Homo sapiens CCR4-NOT transcription complex subunit 2 (CNOT2) (entries 1 to 272 of 545)

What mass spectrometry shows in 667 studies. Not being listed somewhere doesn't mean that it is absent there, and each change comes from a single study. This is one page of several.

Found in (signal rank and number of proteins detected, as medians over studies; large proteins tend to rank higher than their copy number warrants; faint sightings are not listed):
* iPSC-derived midbrain progenitor cells	no. 840 of 6700 (1 study)
* D283 Med cells	no. 1200 of 9600 (1 study)
* HEK293A cells	no. 1200 of 4400 (1 study)
* embryoid bodies	no. 1600 of 7200 (1 study)
* SCaBER cells	no. 1400 of 5400 (1 study)
* NALM-6 cells	no. 1900 of 8100 (1 study)
* NCI-H929 cells	no. 2000 of 8500 (1 study)
* myotubes	no. 1500 of 4800 (1 study)
* A2780 cells	no. 1900 of 7300 (3 studies, 1700 to 2800)
* T24 cells	no. 1700 of 6100 (2 studies, 1000 to 2400)
* TIG-3 cells	no. 1900 of 6700 (1 study)
* GSC456 glioblastoma stem cells	no. 1900 of 7000 (1 study)
* telencephalic organoids	no. 1800 of 5900 (1 study)
* cortical organoids	no. 1800 of 6100 (1 study)
* neuroblastoma cells	no. 940 of 1600 (1 study)
* mesangial cells	no. 2000 of 6800 (1 study)
* luminal progenitor cells	no. 1800 of 5800 (1 study)
* JJN-3 cells	no. 2200 of 8400 (1 study)
* HEL cells	no. 1800 of 5500 (1 study)
* MDA-MB-468 cells	no. 2600 of 11000 (1 study)
* DU145 cells	no. 1900 of 6200 (2 studies, 1700 to 2200)
* OCI-Ly1 cells	no. 2200 of 7900 (1 study)
* medulloblastoma tumor	no. 2300 of 8300 (1 study)
* 1321N1 cells	no. 2600 of 11000 (1 study)
* KBM-7 cells	no. 2200 of 7500 (1 study)
* iPSC-derived neuronal cells	no. 2200 of 7600 (1 study)
* tumor	no. 2000 of 6200 (1 study)
* pluripotent stem cells	no. 1900 of 5600 (1 study)
* KM12 cells	no. 1900 of 5500 (2 studies, 1900 to 2000)
* brain endothelial cells	no. 2400 of 8500 (1 study)
* HLE-B3 cells	no. 1800 of 4600 (1 study)
* aortic endothelial cells	no. 2400 of 8600 (1 study)
* pancreatic cancer cells	no. 2100 of 6300 (3 studies, 1200 to 3000)
* memory T cells	no. 2000 of 5500 (1 study)
* lymphoma cell lines	no. 2600 of 9100 (1 study)
* U-87 MG cells	no. 2300 of 7400 (3 studies, 650 to 4800)
* LS1034 cells	no. 2400 of 7900 (1 study)
* NB1 cells	no. 2400 of 8300 (2 studies, 2300 to 2600)
* LX-2 cells	no. 2300 of 7300 (2 studies, 2100 to 2500)
* induced pluripotent stem cells	no. 2400 of 7800 (13 studies, middle half 1800 to 3000)
* medulloblastoma	no. 2400 of 7700 (2 studies, 2200 to 2500)
* RKO cells	no. 2300 of 7000 (5 studies, 1300 to 3100)
* DKFZ-BT40 cells	no. 2000 of 5600 (1 study)
* LUHMES cells	no. 1900 of 4700 (2 studies, 1700 to 2000)
* lung endothelial cells	no. 2500 of 8500 (1 study)
* EA.hy926 cells	no. 2400 of 7900 (2 studies, 2400 to 2500)
* HUVEC	no. 2500 of 8500 (3 studies, 2500 to 2800)
* LS180 cells	no. 2900 of 11000 (1 study)
* OPM-2 cells	no. 2500 of 8100 (1 study)
* colon organoids	no. 2400 of 7500 (1 study)
* HFE145 cells	no. 1400 of 2400 (1 study)
* Jurkat cells	no. 2300 of 6500 (15 studies, middle half 2200 to 2600)
* HT-29 cells	no. 2400 of 7500 (5 studies, 1100 to 3500)
* kidney endothelial cells	no. 2600 of 8500 (1 study)
* endothelial colony forming cells	no. 2600 of 8300 (1 study)
* embryonic stem cells	no. 2400 of 7200 (5 studies, 2100 to 2700)
* iPS cells	no. 2400 of 7100 (2 studies, 1800 to 3000)
* OCI-AML3 cells	no. 1900 of 4300 (3 studies, 1700 to 2800)
* BT-474 cells	no. 2200 of 6100 (3 studies, 2200 to 3800)
* liver endothelial cells	no. 2600 of 8400 (1 study)
* renal proximal tubular epithelial cells (Homo sapiens with BK polyomavirus)	no. 2300 of 6400 (1 study)
* iPSC-derived cardiomyocytes	no. 2300 of 6400 (4 studies, 2000 to 4000)
* NCI-H23 cells	no. 2300 of 6100 (2 studies, 2200 to 2300)
* H9 embryonic stem cells	no. 2000 of 4600 (1 study)
* Ramos cells	no. 2400 of 6600 (3 studies, 2400 to 3400)
* lung tumor	no. 2400 of 6600 (3 studies, 1900 to 2800)
* ovarian tumor	no. 2500 of 7300 (3 studies, 2300 to 3600)
* THP-1 cells	no. 2300 of 6000 (11 studies, middle half 2200 to 2600)
* Ishikawa cells	no. 2400 of 6800 (1 study)
* LM2 cells	no. 2600 of 7400 (1 study)
* MV4-11 cells	no. 2500 of 6700 (5 studies, 1800 to 3200)
* CHME3 cells	no. 1800 of 3800 (1 study)
* MCF7 and T47D cells	no. 2600 of 7400 (1 study)
* Kasumi-1 cells	no. 2100 of 5000 (2 studies, 1600 to 2700)
* Flp-In T-REx 293 cells	no. 2800 of 8300 (1 study)
* ovarian clear cell carcinoma cells	no. 2400 of 6100 (1 study)
* blood outgrowth endothelial cells	no. 2800 of 8300 (1 study)
* hESC-derived organoids	no. 2600 of 7200 (1 study)
* Hep3B2.1-7 cells	no. 2500 of 6600 (1 study)
* HK-2 cells	no. 2100 of 4600 (2 studies, 1400 to 2800)
* renal proximal tubular epithelial cells	no. 2500 of 6400 (1 study)
* B cells	no. 2200 of 4900 (2 studies, 1200 to 3200)
* LP-1 cells	no. 2800 of 8100 (1 study)
* BT-549 cells	no. 2600 of 7200 (2 studies, 2400 to 2900)
* differentiated neural progenitor cells	no. 2400 of 5900 (1 study)
* naive T cells	no. 2300 of 5400 (1 study)
* organotypic epidermis	no. 2600 of 6700 (1 study)
* A549-ACE2 cells (Homo sapiens with Severe acute respiratory syndrome coronavirus 2)	no. 2400 of 5700 (3 studies, 1800 to 2900)
* spleen	no. 1800 of 3200 (1 study)
* NT2-D1 cells	no. 2200 of 4800 (1 study)
* iPSC-derived neural cells	no. 2900 of 8300 (1 study)
* giant cell tumor of bone cells	no. 2700 of 7000 (1 study)
* MOLT-4 cells	no. 2400 of 5600 (2 studies, 1500 to 3300)
* cardiac endothelial cells	no. 2900 of 8400 (1 study)
* SNU-423 cells	no. 2600 of 6600 (1 study)
* peripheral blood AML blasts	no. 2400 of 5500 (1 study)
* SEM cells	no. 2900 of 8100 (1 study)
* iPSC-derived dopaminergic neurons	no. 3000 of 8800 (1 study)
* RMG-1 cells	no. 1600 of 2500 (1 study)
* A549-ACE2 cells	no. 2400 of 5700 (3 studies, 1700 to 3000)
* OE33 cells	no. 2400 of 5500 (1 study)
* SH-SY5Y cells	no. 2800 of 7500 (11 studies, middle half 2400 to 4000)
* HAP1 cells	no. 2700 of 7100 (10 studies, middle half 2000 to 3500)
* HFFF2 cells (Homo sapiens with Human betaherpesvirus 5)	no. 2700 of 6800 (1 study)
* VL-17A cells	no. 2500 of 6100 (1 study)
* THP-1 macrophages (Homo sapiens with Vaccinia virus)	no. 2800 of 7200 (1 study)
* CD8+ CAR-T cells	no. 2600 of 6400 (1 study)
* HEK293T cells	no. 2600 of 6300 (30 studies, middle half 2300 to 3000)
* 22Rv1 cells	no. 2400 of 5200 (7 studies, 1300 to 3000)
* Huh7 cells (Homo sapiens with MERS coronavirus)	no. 2700 of 6900 (1 study)
* THP-1 cells (Homo sapiens with Semliki Forest virus)	no. 2300 of 4900 (1 study)
* RD cells	no. 2900 of 7700 (2 studies, 2500 to 3300)
* SiHa cells (Homo sapiens with Human papillomavirus type 16)	no. 2100 of 3900 (1 study)
* NCI-H292 cells	no. 2500 of 6000 (1 study)
* Ewing sarcoma cells	no. 2800 of 7300 (1 study)
* SKOV3-IP1 cells	no. 2600 of 6300 (1 study)
* kidney tubular epithelial cells	no. 3200 of 9200 (1 study)
* MOLM-13 cells	no. 2900 of 7600 (2 studies, 2500 to 3300)
* SK-N-BE(2) cells	no. 2700 of 6600 (2 studies, 2100 to 3300)
* K562 cells	no. 2700 of 6500 (18 studies, middle half 2300 to 3300)
* cancer cell lines	no. 2800 of 7300 (1 study)
* BT-20 cells	no. 3000 of 8100 (1 study)
* QBI-293 cells	no. 2800 of 7000 (1 study)
* HEL92.1.7 cells	no. 2600 of 5800 (1 study)
* HEK293 cells	no. 2800 of 6900 (35 studies, middle half 2300 to 3100)
* NCI-H1650 cells	no. 1900 of 3300 (1 study)
* pleura	no. 2500 of 5500 (1 study)
* patient-derived glioblastoma cells	no. 2100 of 4100 (1 study)
* Huh7 cells	no. 2900 of 7500 (8 studies, middle half 2700 to 3200)
* iPSC-derived cardiomyocyte differentiation culture	no. 2200 of 4400 (1 study)
* C-28/I2 cells	no. 2100 of 3800 (1 study)
* Huh7 cells (Homo sapiens with Severe acute respiratory syndrome coronavirus 2)	no. 2900 of 7600 (1 study)
* 1BR3-hTERT cells	no. 2900 of 7400 (1 study)
* Merkel cell carcinoma xenograft tumor (Homo sapiens with Mus musculus)	no. 3500 of 11000 (1 study)
* HFF-1 cells	no. 2900 of 7200 (2 studies, 2400 to 3300)
* HPAC cells	no. 2700 of 6100 (1 study)
* testis	no. 2600 of 5700 (1 study)
* 293T cells	no. 3000 of 7600 (1 study)
* cerebral organoids	no. 2900 of 7200 (4 studies, 1800 to 4300)
* aortic smooth muscle cells	no. 2500 of 5300 (1 study)
* HaCaT cells	no. 3200 of 9000 (2 studies, 2900 to 3600)
* A549 cells	no. 2900 of 7300 (16 studies, middle half 2500 to 3700)
* A549 cells (Homo sapiens with Simian adenovirus Y25 with Severe acute respiratory syndrome coronavirus 2)	no. 2800 of 6400 (1 study)
* Flp-In 293 cells	no. 3000 of 7700 (1 study)
* SNU-387 cells	no. 2700 of 6300 (2 studies, 2200 to 3300)
* 293T cells (Homo sapiens with Severe acute respiratory syndrome coronavirus 2)	no. 3000 of 7600 (1 study)
* foreskin fibroblasts	no. 2900 of 7200 (1 study)
* colorectal adenoma	no. 2700 of 6300 (2 studies, 2600 to 2900)
* MCF-7 cells	no. 2800 of 6500 (18 studies, middle half 2500 to 3000)
* osteosarcoma cells	no. 2900 of 7100 (1 study)
* bone marrow mesenchymal stromal cells	no. 2700 of 5800 (1 study)
* neural progenitor cells	no. 3000 of 7300 (3 studies, 2600 to 4800)
* Calu-3 cells	no. 3000 of 7400 (2 studies, 2100 to 3900)
* MDA-MB-231 cells	no. 2700 of 6000 (16 studies, middle half 2300 to 3200)
* chronic lymphocytic leukemia cells	no. 2200 of 4000 (2 studies)
* ventricular zone	no. 1800 of 2600 (1 study)
* SET-2 cells	no. 2700 of 5900 (1 study)
* AML cells	no. 2600 of 5700 (3 studies, 2400 to 3100)
* cultured adipocytes	no. 2700 of 6000 (1 study)
* T-REx-293 cells	no. 3000 of 7100 (2 studies, 2500 to 3400)
* SW1990 cells	no. 2900 of 7000 (1 study)
* cortical plate	no. 1800 of 2600 (1 study)
* mesenchymal stem cells	no. 2900 of 6900 (2 studies, 2400 to 3400)
* skin fibroblasts	no. 2400 of 4500 (3 studies, 2200 to 3100)
* pancreatic neuroendocrine neoplasm	no. 2900 of 7000 (1 study)
* monocytes	no. 2200 of 3900 (1 study)
* IGROV1 cells	no. 2500 of 5200 (1 study)
* RS4;11 cells	no. 2700 of 5800 (1 study)
* SNU-C5 cells (Homo sapiens with Escherichia coli)	no. 3400 of 9100 (1 study)
* bronchial epithelial cells (Homo sapiens with Severe acute respiratory syndrome-related coronavirus)	no. 2600 of 5400 (1 study)
* A-498 cells	no. 3000 of 7400 (1 study)
* HCT-15 cells	no. 2700 of 5900 (2 studies, 2300 to 3100)
* A431 cells	no. 3200 of 8000 (2 studies, 2800 to 3500)
* NCI-H1568 cells	no. 3000 of 7200 (1 study)
* jejunal enteroids	no. 2900 of 6700 (1 study)
* A375 cells	no. 2900 of 6500 (8 studies, middle half 2700 to 3100)
* EOL-1 cells	no. 2700 of 5900 (1 study)
* pancreatic stellate cells	no. 2300 of 4200 (1 study)
* A549 cells (Homo sapiens with Influenza A virus)	no. 3400 of 8800 (2 studies, 3300 to 3400)
* hCMEC/D3 cells	no. 2600 of 5500 (2 studies, 1900 to 3400)
* PC-3 cells	no. 3000 of 6900 (7 studies, 1800 to 3800)
* ML-2 cells	no. 2700 of 5800 (1 study)
* T-ALL cells	no. 3100 of 7500 (1 study)
* epidermis	no. 1800 of 2600 (1 study)
* SK-MEL-147 cells	no. 3200 of 8000 (1 study)
* AC16 cells (Homo sapiens with Severe acute respiratory syndrome coronavirus 2)	no. 2400 of 4400 (1 study)
* colorectal cancer organoids	no. 2900 of 6300 (2 studies, 2800 to 2900)
* HFFF2 cells	no. 2900 of 6700 (1 study)
* SNU-C5 cells	no. 3200 of 8000 (1 study)
* ES-2 cells	no. 2500 of 4800 (1 study)
* AMO-1 cells	no. 2600 of 5300 (1 study)
* UT-7 cells	no. 2800 of 5900 (1 study)
* SK-N-BE(2)-C cells	no. 2500 of 4700 (1 study)
* MRC-5 cells (Homo sapiens with Simian adenovirus Y25 with Severe acute respiratory syndrome coronavirus 2)	no. 2800 of 5900 (1 study)
* iPSC-derived neurons	no. 3100 of 7500 (4 studies, 2200 to 3800)
* KG-1a cells	no. 2800 of 6000 (1 study)
* SK-OV-3 cells	no. 2400 of 4400 (2 studies, 2100 to 2700)
* KM12L4a cells	no. 2700 of 5600 (1 study)
* HUVEC-CS cells	no. 2800 of 5900 (1 study)
* prostate cancer cells	no. 3300 of 8400 (2 studies, 2300 to 4400)
* kidney organoids	no. 2200 of 3500 (1 study)
* MCF10A cells	no. 3100 of 7300 (4 studies, 2600 to 4000)
* hTERT RPE-1 cells	no. 3100 of 7100 (3 studies, 2400 to 3600)
* U-937 cells	no. 2900 of 6100 (4 studies, 2200 to 3700)
* HL-60 cells	no. 2800 of 5800 (2 studies, 2400 to 3200)
* iPSC-derived astrocytes	no. 3000 of 6900 (3 studies, 2800 to 4700)
* MM.1S cells	no. 2800 of 5900 (7 studies, 1600 to 3700)
* CD4+ T cells	no. 3200 of 7700 (2 studies, 3200 to 3300)
* bone marrow mesenchymal stem cells	no. 3100 of 7100 (1 study)
* bone marrow plasma cells	no. 2400 of 4400 (2 studies, 2000 to 2900)
* cervical squamous cell carcinoma cells	no. 2900 of 6300 (1 study)
* NIH:OVCAR-3 cells	no. 2600 of 4900 (1 study)
* CD34+ hematopoietic stem/progenitor cells	no. 3100 of 7000 (1 study)
* T47D cells	no. 3000 of 6400 (2 studies, 2300 to 3600)
* mobilized peripheral blood CD34+ cells	no. 3400 of 8300 (1 study)
* leukemic stem/progenitor cells	no. 3300 of 7800 (1 study)
* BeWo b30 cells	no. 2100 of 3300 (1 study)
* AC16 cells	no. 3000 of 6500 (2 studies)
* epithelial cells	no. 2000 of 2900 (1 study)
* Panc 10.05 cells	no. 2800 of 5500 (1 study)
* HEK293 Flp-In cells	no. 3400 of 8400 (1 study)
* MFM223 and MDA-MB-231 cells	no. 3100 of 6900 (1 study)
* cultured breast cell line	no. 3100 of 6900 (1 study)
* bronchial epithelial cells	no. 2800 of 5500 (1 study)
* keratinocytes	no. 2400 of 4200 (3 studies, 2300 to 2700)
* HCT116 cells	no. 3000 of 6500 (20 studies, middle half 2600 to 3200)
* synovial fibroblasts	no. 2900 of 6000 (1 study)
* HT-1080 cells	no. 3400 of 8200 (3 studies, 3000 to 3400)
* fibroblasts	no. 3100 of 6800 (5 studies, 2400 to 3800)
* HPB-ALL cells	no. 2200 of 3200 (1 study)
* HepG2 cells	no. 3300 of 7700 (13 studies, middle half 2900 to 3700)
* MRC-5 cells	no. 2900 of 5900 (1 study)
* PL-21 cells	no. 2900 of 5700 (1 study)
* glioblastoma cells	no. 3100 of 6800 (4 studies, 1700 to 4900)
* DLD-1 cells	no. 2800 of 5600 (6 studies, 2300 to 4000)
* skin	no. 2700 of 5200 (1 study)
* ME-1 cells	no. 2900 of 5800 (1 study)
* GAMG cells	no. 3200 of 7000 (2 studies, 3100 to 3300)
* melanoma cells	no. 3000 of 6100 (2 studies, 2900 to 3100)
* pericytes	no. 3100 of 6500 (1 study)
* EGI-1 cells	no. 2900 of 5800 (1 study)
* skeletal muscle fibers	no. 2200 of 3200 (1 study)
* Hs 578T cells	no. 2800 of 5500 (1 study)
* HMy2.C1R cells	no. 3400 of 7700 (1 study)
* ACHN cells	no. 2200 of 3400 (1 study)
* BLM cells	no. 3400 of 7700 (1 study)
* 2102Ep cells	no. 2200 of 3200 (1 study)
* KARPAS-45 cells	no. 2200 of 3400 (1 study)
* BJ-5ta cells	no. 3100 of 6400 (1 study)
* stem cell-derived cerebral organoids	no. 2900 of 5600 (1 study)
* hematopoietic stem cells	no. 2300 of 3500 (1 study)
* iPSC-derived endothelial cells	no. 3200 of 6700 (1 study)
* DAOY cells	no. 3000 of 5900 (2 studies, 2500 to 3400)
* tonsil	no. 2700 of 5000 (1 study)
* Caki-1 cells	no. 2200 of 3400 (1 study)
* trophectoderm-like cells	no. 3600 of 8600 (1 study)
* iPSC-derived astrocytes (Homo sapiens with JC polyomavirus)	no. 3400 of 7600 (1 study)
* induced neurons	no. 3200 of 6700 (4 studies, 1900 to 3600)
* U2OS cells	no. 3300 of 7500 (8 studies, middle half 2700 to 3500)
* astrocytes	no. 2700 of 4800 (2 studies, 2400 to 2900)
* PNT1A cells	no. 2800 of 5300 (1 study)
* OVCAR-8 cells	no. 3100 of 6300 (2 studies, 2100 to 4100)
* A549-ACE2 cells (Homo sapiens with Severe acute respiratory syndrome-related coronavirus)	no. 2900 of 5700 (1 study)
* H4 cells	no. 2800 of 5100 (1 study)
* SK-N-SH cells (Homo sapiens with Severe acute respiratory syndrome coronavirus 2)	no. 2700 of 4600 (1 study)
* bronchial epithelial cells (Homo sapiens with Severe acute respiratory syndrome coronavirus 2)	no. 2900 of 5400 (1 study)
* astrocytes (Homo sapiens with Severe acute respiratory syndrome coronavirus 2)	no. 2900 of 5600 (1 study)
* MEG-01 cells	no. 3300 of 7300 (2 studies, 3100 to 3600)
* SD-1 cells	no. 2900 of 5700 (1 study)
* choroid plexus organoids	no. 3100 of 6300 (1 study)
* dermal microvascular endothelial cells	no. 3200 of 6700 (2 studies, 3000 to 3400)
* NCI-H660 cells	no. 3800 of 9500 (1 study)